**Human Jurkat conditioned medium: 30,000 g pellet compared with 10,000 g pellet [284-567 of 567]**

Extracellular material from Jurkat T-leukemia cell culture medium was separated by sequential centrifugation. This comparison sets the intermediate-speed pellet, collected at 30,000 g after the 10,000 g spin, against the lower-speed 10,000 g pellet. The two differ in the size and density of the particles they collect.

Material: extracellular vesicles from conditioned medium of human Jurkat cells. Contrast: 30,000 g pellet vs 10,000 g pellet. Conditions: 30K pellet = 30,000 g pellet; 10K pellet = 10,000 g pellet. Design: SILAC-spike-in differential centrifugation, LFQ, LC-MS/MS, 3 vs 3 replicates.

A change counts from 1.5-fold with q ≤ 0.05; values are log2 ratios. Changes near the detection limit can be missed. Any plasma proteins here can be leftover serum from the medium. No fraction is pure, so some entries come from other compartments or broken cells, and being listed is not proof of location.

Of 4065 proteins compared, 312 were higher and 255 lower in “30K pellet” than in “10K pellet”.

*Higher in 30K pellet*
- FAS Tumor necrosis factor receptor superfamily member 6: +0.9, 3/3 agree, q=0.03
- STX2 Syntaxin-2: +0.9, 3/3 agree, q=0.01
- PDCD10 Programmed cell death protein 10: +0.9, 3/3 agree, q=0.007
- PECAM1 Platelet endothelial cell adhesion molecule: +0.9, 3/3 agree, q=0.05
- PI4KA Phosphatidylinositol 4-kinase alpha: +0.9, 3/3 agree, q=0.007
- ENOPH1 Enolase-phosphatase E1: +0.9, 3/3 agree, q=0.02
- TBC1D10B TBC1 domain family member 10B: +0.9, 3/3 agree, q=0.01
- THY1 Thy-1 membrane glycoprotein: +0.9, 3/3 agree, q=0.01
- CD1B T-cell surface glycoprotein CD1b: +0.9, 3/3 agree, q=0.04
- TBC1D10A TBC1 domain family member 10A: +0.9, 3/3 agree, q=0.003
- ANXA2 Annexin A2: +0.9, 3/3 agree, q=0.006
- RAB35 Ras-related protein Rab-35: +0.9, 3/3 agree, q=0.004
- CCM2 Cerebral cavernous malformations 2 protein: +0.9, 3/3 agree, q=0.03
- MEAK7 MTOR-associated protein MEAK7: +0.9, 3/3 agree, q=0.01
- VANGL1 Vang-like protein 1: +0.9, 3/3 agree, q=0.005
- JUP Junction plakoglobin: +0.9, 3/3 agree, q=0.02
- CASKIN2 Caskin-2: +0.9, 3/3 agree, q=0.05
- STXBP3 Syntaxin-binding protein 3: +0.9, 3/3 agree, q=0.006
- CIB1 Calcium and integrin-binding protein 1: +0.9, 3/3 agree, q=0.01
- LCK Tyrosine-protein kinase Lck: +0.9, 3/3 agree, q=0.003
- ERBIN Erbin: +0.9, 3/3 agree, q=0.007
- OAS2 2'-5'-oligoadenylate synthase 2: +0.9, 3/3 agree, q=0.01
- MYO1C Unconventional myosin-Ic: +0.9, 3/3 agree, q=0.02
- UBTD2 Ubiquitin domain-containing protein 2: +0.9, 3/3 agree, q=0.02
- PTPRC Receptor-type tyrosine-protein phosphatase C: +0.9, 3/3 agree, q=0.003
- PLCB1 1-phosphatidylinositol 4,5-bisphosphate phosphodiesterase beta-1: +0.9, 3/3 agree, q=0.04
- ACTR2 Actin-related protein 2: +0.9, 3/3 agree, q=0.004
- TANC1 Protein TANC1: +0.9, 3/3 agree, q=0.03
- MYO1G Unconventional myosin-Ig: +0.9, 3/3 agree, q=0.04
- LAT Linker for activation of T-cells family member 1: +0.9, 3/3 agree, q=0.02
- CD38 ADP-ribosyl cyclase/cyclic ADP-ribose hydrolase 1: +0.9, 3/3 agree, q=0.03
- EPHA3 Ephrin type-A receptor 3: +0.9, 3/3 agree, q=0.01
- ATP1B1 Sodium/potassium-transporting ATPase subunit beta-1: +0.9, 3/3 agree, q=0.05
- CSNK1G2 Casein kinase I isoform gamma-2: +0.9, 3/3 agree, q=0.02
- MAP4K4 Mitogen-activated protein kinase kinase kinase kinase 4: +0.9, 3/3 agree, q=0.004
- RAB8A Ras-related protein Rab-8A: +0.9, 3/3 agree, q=0.04
- MTMR1 Phosphatidylinositol-3-phosphate phosphatase MTMR1: +0.8, 3/3 agree, q=0.04
- GNAS Guanine nucleotide-binding protein G(s) subunit alpha isoforms short: +0.8, 3/3 agree, q=0.01
- FMNL1 Formin-like protein 1: +0.8, 3/3 agree, q=0.002
- PTPRA Receptor-type tyrosine-protein phosphatase alpha: +0.8, 3/3 agree, q=0.01
- SLC39A6 Zinc transporter ZIP6: +0.8, 3/3 agree, q=0.03
- PRKCH Protein kinase C eta type: +0.8, 3/3 agree, q=0.03
- PLXNA1 Plexin-A1: +0.8, 3/3 agree, q=0.003
- MYO1B Unconventional myosin-Ib: +0.8, 3/3 agree, q=0.004
- PAG1 Phosphoprotein associated with glycosphingolipid-enriched microdomains 1: +0.8, 3/3 agree, q=0.04
- ARPC1B Actin-related protein 2/3 complex subunit 1B: +0.8, 3/3 agree, q=0.004
- UTRN Utrophin: +0.8, 3/3 agree, q=0.002
- TLN2 Talin-2: +0.8, 3/3 agree, q=0.01
- ARPC5L Actin-related protein 2/3 complex subunit 5-like protein: +0.8, 3/3 agree, q=0.02
- NIBAN1 Protein Niban 1: +0.8, 3/3 agree, q=0.006
- RAB8B Ras-related protein Rab-8B: +0.8, 3/3 agree, q=0.006
- TAOK1 Serine/threonine-protein kinase TAO1: +0.8, 3/3 agree, q=0.02
- MFGE8 Lactadherin: +0.8, 3/3 agree, q=0.03
- BTN2A1 Butyrophilin subfamily 2 member A1: +0.8, 3/3 agree, q=0.03
- SPN Leukosialin: +0.8, 3/3 agree, q=0.03
- GNB1 Guanine nucleotide-binding protein G(I)/G(S)/G(T) subunit beta-1: +0.8, 3/3 agree, q=0.005
- ITGB3 Integrin beta-3: +0.8, 3/3 agree, q=0.01
- CD2 T-cell surface antigen CD2: +0.8, 3/3 agree, q=0.009
- CSK Tyrosine-protein kinase CSK: +0.8, 3/3 agree, q=0.02
- SLC38A5 Sodium-coupled neutral amino acid transporter 5: +0.8, 3/3 agree, q=0.03
- PKP4 Plakophilin-4: +0.8, 3/3 agree, q=0.007
- PRKCA Protein kinase C alpha type: +0.8, 3/3 agree, q=0.005
- HLA-A HLA class I histocompatibility antigen, A alpha chain: +0.8, 3/3 agree, q=0.005
- ABR Active breakpoint cluster region-related protein: +0.8, 3/3 agree, q=0.01
- EHD1 EH domain-containing protein 1: +0.8, 3/3 agree, q=0.005
- NIBAN2 Protein Niban 2: +0.8, 3/3 agree, q=0.01
- CTNNB1 Catenin beta-1: +0.8, 3/3 agree, q=0.006
- ZNRF2 E3 ubiquitin-protein ligase ZNRF2: +0.8, 3/3 agree, q=0.03
- MPP1 55 kDa erythrocyte membrane protein: +0.8, 3/3 agree, q=0.01
- SLC16A7 Monocarboxylate transporter 2: +0.8, 3/3 agree, q=0.01
- EZR Ezrin: +0.8, 3/3 agree, q=0.01
- EPB41L2 Band 4.1-like protein 2: +0.8, 3/3 agree, q=0.004
- PRKAG1 5'-AMP-activated protein kinase subunit gamma-1: +0.8, 3/3 agree, q=0.02
- ERVH48-1 Suppressyn: +0.8, 3/3 agree, q=0.02
- ACTR3 Actin-related protein 3: +0.8, 3/3 agree, q=0.006
- CNP 2',3'-cyclic-nucleotide 3'-phosphodiesterase: +0.8, 3/3 agree, q=0.007
- GNAQ Guanine nucleotide-binding protein G(q) subunit alpha: +0.8, 3/3 agree, q=0.004
- MPP2 MAGUK p55 subfamily member 2: +0.8, 3/3 agree, q=0.007
- SVIP Small VCP/p97-interacting protein: +0.8, 3/3 agree, q=0.03
- CORO7 Coronin-7: +0.8, 3/3 agree, q=0.01
- RAB3GAP2 Rab3 GTPase-activating protein non-catalytic subunit: +0.8, 3/3 agree, q=0.04
- RASAL3 RAS protein activator like-3: +0.8, 3/3 agree, q=0.006
- SLAMF6 SLAM family member 6: +0.8, 3/3 agree, q=0.01
- RAB10 Ras-related protein Rab-10: +0.8, 3/3 agree, q=0.004
- HCLS1 Hematopoietic lineage cell-specific protein: +0.8, 3/3 agree, q=0.009
- ATP11A Phospholipid-transporting ATPase IH: +0.8, 3/3 agree, q=0.04
- GRB2 Growth factor receptor-bound protein 2: +0.8, 3/3 agree, q=0.007
- ARHGAP4 Rho GTPase-activating protein 4: +0.8, 3/3 agree, q=0.01
- PLCG1 1-phosphatidylinositol 4,5-bisphosphate phosphodiesterase gamma-1: +0.8, 3/3 agree, q=0.01
- PALS2 Protein PALS2: +0.8, 3/3 agree, q=0.005
- TWF2 Twinfilin-2: +0.8, 3/3 agree, q=0.006
- ANXA6 Annexin A6: +0.8, 3/3 agree, q=0.004
- PTPRK Receptor-type tyrosine-protein phosphatase kappa: +0.8, 3/3 agree, q=0.03
- MBLAC2 Acyl-coenzyme A thioesterase MBLAC2: +0.7, 3/3 agree, q=0.01
- LAIR1 Leukocyte-associated immunoglobulin-like receptor 1: +0.7, 3/3 agree, q=0.02
- PGM3 Phosphoacetylglucosamine mutase: +0.7, 3/3 agree, q=0.05
- STX4 Syntaxin-4: +0.7, 3/3 agree, q=0.006
- SNTB2 Beta-2-syntrophin: +0.7, 3/3 agree, q=0.03
- PHACTR4 Phosphatase and actin regulator 4: +0.7, 3/3 agree, q=0.05
- AKT2 RAC-beta serine/threonine-protein kinase: +0.7, 3/3 agree, q=0.04
- SLC30A1 Proton-coupled zinc antiporter SLC30A1: +0.7, 3/3 agree, q=0.03
- EPB41 Protein 4.1: +0.7, 3/3 agree, q=0.01
- ABCC1 Multidrug resistance-associated protein 1: +0.7, 3/3 agree, q=0.005
- GLIPR2 Golgi-associated plant pathogenesis-related protein 1: +0.7, 3/3 agree, q=0.006
- IGSF8 Immunoglobulin superfamily member 8: +0.7, 3/3 agree, q=0.01
- ABL1 Tyrosine-protein kinase ABL1: +0.7, 3/3 agree, q=0.05
- FERMT3 Fermitin family homolog 3: +0.7, 3/3 agree, q=0.007
- LCP2 Lymphocyte cytosolic protein 2: +0.7, 3/3 agree, q=0.03
- SNAP23 Synaptosomal-associated protein 23: +0.7, 3/3 agree, q=0.01
- PITPNB Phosphatidylinositol transfer protein beta isoform: +0.7, 3/3 agree, q=0.04
- YKT6 Synaptobrevin homolog YKT6: +0.7, 3/3 agree, q=0.02
- TSPAN5 Tetraspanin-5: +0.7, 3/3 agree, q=0.05
- EHD4 EH domain-containing protein 4: +0.7, 3/3 agree, q=0.01
- CNNM3 Metal transporter CNNM3: +0.7, 3/3 agree, q=0.01
- PSD4 PH and SEC7 domain-containing protein 4: +0.7, 3/3 agree, q=0.03
- RAP2C Ras-related protein Rap-2c: +0.7, 3/3 agree, q=0.02
- TRPV2 Transient receptor potential cation channel subfamily V member 2: +0.7, 3/3 agree, q=0.02
- NOTCH2 Neurogenic locus notch homolog protein 2: +0.7, 3/3 agree, q=0.01
- ZDHHC20 Palmitoyltransferase ZDHHC20: +0.7, 3/3 agree, q=0.03
- RHOA Transforming protein RhoA: +0.7, 3/3 agree, q=0.02
- PRKD2 Serine/threonine-protein kinase D2: +0.7, 3/3 agree, q=0.04
- ECE1 Endothelin-converting enzyme 1: +0.7, 3/3 agree, q=0.05
- DAAM1 Disheveled-associated activator of morphogenesis 1: +0.7, 3/3 agree, q=0.01
- JAM3 Junctional adhesion molecule C: +0.7, 3/3 agree, q=0.03
- EPHB2 Ephrin type-B receptor 2: +0.7, 3/3 agree, q=0.04
- PLCG2 1-phosphatidylinositol 4,5-bisphosphate phosphodiesterase gamma-2: +0.7, 3/3 agree, q=0.01
- ELMO1 Engulfment and cell motility protein 1: +0.7, 3/3 agree, q=0.006
- SLC4A7 Sodium bicarbonate cotransporter 3: +0.7, 3/3 agree, q=0.01
- PACSIN3 Protein kinase C and casein kinase substrate in neurons protein 3: +0.7, 3/3 agree, q=0.04
- NEU3 Sialidase-3: +0.7, 3/3 agree, q=0.04
- ARHGAP30 Rho GTPase-activating protein 30: +0.7, 3/3 agree, q=0.04
- GNA13 Guanine nucleotide-binding protein subunit alpha-13: +0.7, 3/3 agree, q=0.02
- TMEM237 Transmembrane protein 237: +0.7, 3/3 agree, q=0.04
- ADAM10 Disintegrin and metalloproteinase domain-containing protein 10: +0.7, 3/3 agree, q=0.01
- NF1 Neurofibromin: +0.7, 3/3 agree, q=0.05
- TXN Thioredoxin: +0.7, 3/3 agree, q=0.006
- DIP2B Disco-interacting protein 2 homolog B: +0.7, 3/3 agree, q=0.006
- SEPTIN2 Septin-2: +0.7, 3/3 agree, q=0.04
- HINT3 Adenosine 5'-monophosphoramidase HINT3: +0.7, 3/3 agree, q=0.05
- RASA2 Ras GTPase-activating protein 2: +0.7, 3/3 agree, q=0.02
- RAP2B Ras-related protein Rap-2b: +0.7, 3/3 agree, q=0.02
- INSR Insulin receptor: +0.7, 3/3 agree, q=0.03
- AKT3 RAC-gamma serine/threonine-protein kinase: +0.7, 3/3 agree, q=0.05
- IQGAP1 Ras GTPase-activating-like protein IQGAP1: +0.7, 3/3 agree, q=0.006
- PELI2 E3 ubiquitin-protein ligase pellino homolog 2: +0.7, 3/3 agree, q=0.04
- ADGRE5 Adhesion G protein-coupled receptor E5: +0.7, 3/3 agree, q=0.02
- ATP7A Copper-transporting ATPase 1: +0.6, 3/3 agree, q=0.02
- RRAS2 Ras-related protein R-Ras2: +0.6, 3/3 agree, q=0.02
- TNFRSF8 Tumor necrosis factor receptor superfamily member 8: +0.6, 3/3 agree, q=0.05
- NCK1 SH2/SH3 adapter protein NCK1: +0.6, 3/3 agree, q=0.04
- LLGL1 Lethal(2) giant larvae protein homolog 1: +0.6, 3/3 agree, q=0.03
- DLG1 Disks large homolog 1: +0.6, 3/3 agree, q=0.007
- PRKAA1 5'-AMP-activated protein kinase catalytic subunit alpha-1: +0.6, 3/3 agree, q=0.01
- SLC26A6 Solute carrier family 26 member 6: +0.6, 3/3 agree, q=0.05
- ATP2B4 Plasma membrane calcium-transporting ATPase 4: +0.6, 3/3 agree, q=0.01
- GNAI2 Guanine nucleotide-binding protein G(i) subunit alpha-2: +0.6, 3/3 agree, q=0.006
- CAPN5 Calpain-5: +0.6, 3/3 agree, q=0.03
- AKT1 RAC-alpha serine/threonine-protein kinase: +0.6, 3/3 agree, q=0.02
- SLC16A10 Monocarboxylate transporter 10: +0.6, 3/3 agree, q=0.03
- MGRN1 E3 ubiquitin-protein ligase MGRN1: +0.6, 3/3 agree, q=0.04
- IQGAP2 Ras GTPase-activating-like protein IQGAP2: +0.6, 3/3 agree, q=0.02
- SLC1A5 Neutral amino acid transporter B(0): +0.6, 3/3 agree, q=0.02
- SLC3A2 Amino acid transporter heavy chain SLC3A2: +0.6, 3/3 agree, q=0.005
- PPFIA1 Liprin-alpha-1: +0.6, 3/3 agree, q=0.02
- DOCK11 Dedicator of cytokinesis protein 11: +0.6, 3/3 agree, q=0.02
- PACSIN2 Protein kinase C and casein kinase substrate in neurons protein 2: +0.6, 3/3 agree, q=0.008
- CXADR Coxsackievirus and adenovirus receptor: +0.6, 3/3 agree, q=0.05
- RAB7A Ras-related protein Rab-7a: +0.6, 3/3 agree, q=0.007
- PIP5K1A Phosphatidylinositol 4-phosphate 5-kinase type-1 alpha: +0.6, 3/3 agree, q=0.03
- ORAI1 Calcium release-activated calcium channel protein 1: +0.6, 3/3 agree, q=0.02
- CTNNA1 Catenin alpha-1: +0.6, 3/3 agree, q=0.03

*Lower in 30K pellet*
- GTF2I General transcription factor II-I: -1.1, 3/3 agree, q=0.03
- TRAF5 TNF receptor-associated factor 5: -1.1, 3/3 agree, q=0.004
- KIF14 Kinesin-like protein KIF14: -1.1, 3/3 agree, q=0.004
- CEP55 Centrosomal protein of 55 kDa: -1.1, 3/3 agree, q=0.006
- RRP1 Ribosomal RNA processing protein 1 homolog A: -1.1, 2/2 agree, q=0.03
- TIMM10 Mitochondrial import inner membrane translocase subunit Tim10: -1.1, 3/3 agree, q=0.03
- RALY RNA-binding protein Raly: -1.1, 3/3 agree, q=0.03
- POLR1A DNA-directed RNA polymerase I subunit RPA1: -1.1, 3/3 agree, q=0.04
- MACROD1 ADP-ribose glycohydrolase MACROD1: -1.1, 3/3 agree, q=0.03
- ETFB Electron transfer flavoprotein subunit beta: -1.1, 3/3 agree, q=0.004
- WDR3 WD repeat-containing protein 3: -1.1, 3/3 agree, q=0.03
- RPL17 Large ribosomal subunit protein uL22: -1.0, 3/3 agree, q=0.004
- KIF4A Chromosome-associated kinesin KIF4A: -1.0, 3/3 agree, q=0.03
- CNPY2 Protein canopy homolog 2: -1.0, 3/3 agree, q=0.03
- RPS7 Small ribosomal subunit protein eS7: -1.0, 3/3 agree, q=0.02
- PRC1 Protein regulator of cytokinesis 1: -1.0, 3/3 agree, q=0.007
- TMED2 Transmembrane emp24 domain-containing protein 2: -1.0, 3/3 agree, q=0.01
- DHX16 Pre-mRNA-splicing factor ATP-dependent RNA helicase DHX16: -1.0, 3/3 agree, q=0.02
- CYBC1 Cytochrome b-245 chaperone 1: -1.0, 3/3 agree, q=0.05
- CD2BP2 CD2 antigen cytoplasmic tail-binding protein 2: -1.0, 3/3 agree, q=0.03
- POLDIP3 Polymerase delta-interacting protein 3: -1.0, 3/3 agree, q=0.03
- CENPV Centromere protein V: -1.0, 3/3 agree, q=0.04
- AURKB Aurora kinase B: -1.0, 3/3 agree, q=0.01
- KIF23 Kinesin-like protein KIF23: -1.0, 3/3 agree, q=0.004
- LAMP1 Lysosome-associated membrane glycoprotein 1: -1.0, 3/3 agree, q=0.05
- HIBCH 3-hydroxyisobutyryl-CoA hydrolase, mitochondrial: -1.0, 3/3 agree, q=0.02
- EIF2B5 Translation initiation factor eIF2B subunit epsilon: -0.9, 3/3 agree, q=0.02
- COA6 Cytochrome c oxidase assembly factor 6 homolog: -0.9, 3/3 agree, q=0.03
- PPP1R12C Protein phosphatase 1 regulatory subunit 12C: -0.9, 3/3 agree, q=0.004
- RTN3 Reticulon-3: -0.9, 3/3 agree, q=0.03
- LSM12 Protein LSM12: -0.9, 3/3 agree, q=0.04
- COX17 Cytochrome c oxidase copper chaperone: -0.9, 3/3 agree, q=0.05
- H4C1 Histone H4: -0.9, 3/3 agree, q=0.02
- INCENP Inner centromere protein: -0.9, 3/3 agree, q=0.009
- DHCR7 7-dehydrocholesterol reductase: -0.9, 3/3 agree, q=0.03
- APMAP Adipocyte plasma membrane-associated protein: -0.9, 3/3 agree, q=0.04
- CSTF2T Cleavage stimulation factor subunit 2 tau variant: -0.9, 3/3 agree, q=0.05
- RPL32 Large ribosomal subunit protein eL32: -0.9, 3/3 agree, q=0.006
- FUBP3 Far upstream element-binding protein 3: -0.9, 3/3 agree, q=0.03
- HNRNPH3 Heterogeneous nuclear ribonucleoprotein H3: -0.9, 3/3 agree, q=0.01
- RPL38 Large ribosomal subunit protein eL38: -0.9, 3/3 agree, q=0.006
- RPLP0/RPLP0P6 Large ribosomal subunit protein uL10: -0.9, 3/3 agree, q=0.02
- WDR82 WD repeat-containing protein 82: -0.9, 3/3 agree, q=0.04
- CCAR2 Cell cycle and apoptosis regulator protein 2: -0.9, 3/3 agree, q=0.007
- EXOSC10 Exosome complex component 10: -0.9, 3/3 agree, q=0.03
- TOP2A DNA topoisomerase 2-alpha: -0.9, 3/3 agree, q=0.02
- RPS12 Small ribosomal subunit protein eS12: -0.9, 3/3 agree, q=0.004
- PWP1 Periodic tryptophan protein 1 homolog: -0.9, 3/3 agree, q=0.04
- H2AX/H2AC1 Histone H2AX: -0.9, 3/3 agree, q=0.01
- SEC61B Protein transport protein Sec61 subunit beta: -0.8, 3/3 agree, q=0.03
- RPS21 Small ribosomal subunit protein eS21: -0.8, 3/3 agree, q=0.01
- RPLP2 Large ribosomal subunit protein P2: -0.8, 3/3 agree, q=0.006
- CSNK2B Casein kinase II subunit beta: -0.8, 3/3 agree, q=0.01
- YBX1 Y-box-binding protein 1: -0.8, 3/3 agree, q=0.006
- XPO5 Exportin-5: -0.8, 3/3 agree, q=0.04
- RPS20 Small ribosomal subunit protein uS10: -0.8, 3/3 agree, q=0.03
- FUBP1 Far upstream element-binding protein 1: -0.8, 3/3 agree, q=0.04
- RPS13 Small ribosomal subunit protein uS15: -0.8, 3/3 agree, q=0.01
- FXR1 RNA-binding protein FXR1: -0.8, 3/3 agree, q=0.03
- RPS14 Small ribosomal subunit protein uS11: -0.8, 3/3 agree, q=0.005
- EEF1E1 Eukaryotic translation elongation factor 1 epsilon-1: -0.8, 3/3 agree, q=0.03
- NAPRT Nicotinate phosphoribosyltransferase: -0.8, 3/3 agree, q=0.04
- MATR3 Matrin-3: -0.8, 3/3 agree, q=0.006
- RPS17 Small ribosomal subunit protein eS17: -0.8, 3/3 agree, q=0.008
- SEC31A Protein transport protein Sec31A: -0.8, 3/3 agree, q=0.02
- SNRNP40 U5 small nuclear ribonucleoprotein 40 kDa protein: -0.8, 3/3 agree, q=0.03
- SACM1L Phosphatidylinositol-3-phosphatase SAC1: -0.8, 3/3 agree, q=0.04
- FARSA Phenylalanine--tRNA ligase alpha subunit: -0.8, 3/3 agree, q=0.03
- KIF20A Kinesin-like protein KIF20A: -0.8, 3/3 agree, q=0.03
- RPL31 Large ribosomal subunit protein eL31: -0.8, 3/3 agree, q=0.007
- KIF2A Kinesin-like protein KIF2A: -0.8, 3/3 agree, q=0.02
- SATB1 DNA-binding protein SATB1: -0.8, 3/3 agree, q=0.03
- HNRNPM Heterogeneous nuclear ribonucleoprotein M: -0.8, 3/3 agree, q=0.007
- RPS2 Small ribosomal subunit protein uS5: -0.8, 3/3 agree, q=0.03
- NONO Non-POU domain-containing octamer-binding protein: -0.8, 3/3 agree, q=0.005
- RPL15 Large ribosomal subunit protein eL15: -0.8, 3/3 agree, q=0.006
- BLOC1S1 Biogenesis of lysosome-related organelles complex 1 subunit 1: -0.8, 3/3 agree, q=0.05
- CDCA8 Borealin: -0.8, 3/3 agree, q=0.03
- RPL35A Large ribosomal subunit protein eL33: -0.8, 3/3 agree, q=0.008
- RPL26 Large ribosomal subunit protein uL24: -0.7, 3/3 agree, q=0.006
- NUCB2 Nucleobindin-2: -0.7, 3/3 agree, q=0.04
- BTBD2 BTB/POZ domain-containing protein 2: -0.7, 3/3 agree, q=0.05
- HOOK3 Protein Hook homolog 3: -0.7, 3/3 agree, q=0.04
- HNRNPA2B1 Heterogeneous nuclear ribonucleoproteins A2/B1: -0.7, 3/3 agree, q=0.004
- EDC4 Enhancer of mRNA-decapping protein 4: -0.7, 3/3 agree, q=0.03
- LMAN1 Protein ERGIC-53: -0.7, 3/3 agree, q=0.02
- DDX39B Spliceosome RNA helicase DDX39B: -0.7, 3/3 agree, q=0.01
- THOC5 THO complex subunit 5: -0.7, 3/3 agree, q=0.05
- RPL4 Large ribosomal subunit protein uL4: -0.7, 3/3 agree, q=0.03
- RPL13 Large ribosomal subunit protein eL13: -0.7, 3/3 agree, q=0.006
- NOP58 Nucleolar protein 58: -0.7, 3/3 agree, q=0.05
- UFL1 E3 UFM1-protein ligase 1: -0.7, 3/3 agree, q=0.03
- RPL27A Large ribosomal subunit protein uL15: -0.7, 3/3 agree, q=0.03
- THRAP3 Thyroid hormone receptor-associated protein 3: -0.7, 3/3 agree, q=0.04
- RPL5 Large ribosomal subunit protein uL18: -0.7, 3/3 agree, q=0.01
- PRPF6 Pre-mRNA-processing factor 6: -0.7, 3/3 agree, q=0.02
- TPR Nucleoprotein TPR: -0.7, 3/3 agree, q=0.05
- LARP1 La-related protein 1: -0.7, 3/3 agree, q=0.02
- HNRNPC Heterogeneous nuclear ribonucleoproteins C1/C2: -0.6, 3/3 agree, q=0.03
- PDIA3 Protein disulfide-isomerase A3: -0.6, 3/3 agree, q=0.02
- RPS19 Small ribosomal subunit protein eS19: -0.6, 3/3 agree, q=0.04
- RPL22 Large ribosomal subunit protein eL22: -0.6, 3/3 agree, q=0.03
- RPS18 Small ribosomal subunit protein uS13: -0.6, 3/3 agree, q=0.006
- RPN1 Dolichyl-diphosphooligosaccharide--protein glycosyltransferase subunit 1: -0.6, 3/3 agree, q=0.03
- CHMP2A Charged multivesicular body protein 2a: -0.6, 3/3 agree, q=0.05
- HNRNPK Heterogeneous nuclear ribonucleoprotein K: -0.6, 3/3 agree, q=0.006
- RPS4X Small ribosomal subunit protein eS4, X isoform: -0.6, 3/3 agree, q=0.02
- HSPA5 Endoplasmic reticulum chaperone BiP: -0.6, 3/3 agree, q=0.01
- CALR Calreticulin: -0.6, 3/3 agree, q=0.04
- DNAJC7 DnaJ homolog subfamily C member 7: -0.6, 3/3 agree, q=0.02
- RPS9 Small ribosomal subunit protein uS4: -0.6, 3/3 agree, q=0.02
- KIF2C Kinesin-like protein KIF2C: -0.6, 3/3 agree, q=0.02
- HNRNPL Heterogeneous nuclear ribonucleoprotein L: -0.6, 3/3 agree, q=0.03